Rattus norvegicus Sympk – Symplekin scaffold protein

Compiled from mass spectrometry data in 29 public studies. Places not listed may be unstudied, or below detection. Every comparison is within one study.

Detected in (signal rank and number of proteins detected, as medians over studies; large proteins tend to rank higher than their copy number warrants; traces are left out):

  R28 cells | no. 680 of 4200 (1 study)
  heart primordium | no. 1200 of 7200 (1 study)
  primitive heart tube | no. 1800 of 7100 (1 study)
  thymus | no. 1300 of 3800 (1 study)
  neurointermediate lobe of pituitary | no. 1800 of 7400 (2 studies, 1500 to 2200)
  RCS cells | no. 1300 of 3400 (1 study)
  INS-1E cells | no. 2000 of 6300 (2 studies, 1700 to 2300)
  oligodendrocyte precursor cells | no. 1600 of 3400 (1 study)
  INS-1 cells | no. 2400 of 5000 (1 study)
  heart | no. 2500 of 5500 (2 studies, 2000 to 3100)
  prostate | no. 2100 of 3900 (1 study)
  cultured neuronal cells | no. 2700 of 6300 (1 study)
  astrocytes | no. 2300 of 3700 (1 study)
  NR8383 cells | no. 3100 of 6000 (1 study)
  kidney | no. 3500 of 7600 (2 studies, 3400 to 3700)
  PC12 cells | no. 2400 of 3600 (1 study)
  atrial cardiomyocytes | no. 2800 of 4400 (1 study)
  spermatids | no. 2700 of 4200 (1 study)
  testis | no. 3200 of 5600 (1 study)
  cortical neurons | no. 3000 of 4700 (1 study)
  spermatocytes | no. 3000 of 4300 (1 study)
  Sertoli cells | no. 3000 of 4400 (1 study)
  hippocampus | no. 3900 of 7300 (2 studies, 3900 to 4000)
  bone marrow mesenchymal stromal cells | no. 4000 of 7300 (1 study)
  cerebellum molecular layer | no. 3500 of 5100 (1 study)
  cardiomyocytes | no. 3600 of 5500 (1 study)

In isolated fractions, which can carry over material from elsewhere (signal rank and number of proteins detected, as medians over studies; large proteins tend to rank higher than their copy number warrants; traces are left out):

  INS-1E cells, nucleus | no. 630 of 9300 (1 study)
  INS-1E cells, membranes | no. 1900 of 9300 (1 study)

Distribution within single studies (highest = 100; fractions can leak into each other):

  fractions of INS-1E cells: nucleus 100, membranes 17, whole 12, cytoplasm 3

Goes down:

  angiotumoroids of primary rat breast tumor cells co-cultured with adipose-derived microvascular fragments in low-attachment culture vs spheroids of rat adipose-derived microvascular fragments grown in low-attachment culture; angiotumoroid (tumor cells plus microvascular fragments) vs microvascular fragment spheroid: 1.6x (n=4)

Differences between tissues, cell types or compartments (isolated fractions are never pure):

  Rattus norvegicus INS-1E cells; cytoplasm vs total lysate: 4.7x lower (n=3)
  Rattus norvegicus INS-1E cells; nucleus vs total lysate: 7.6x higher (n=3)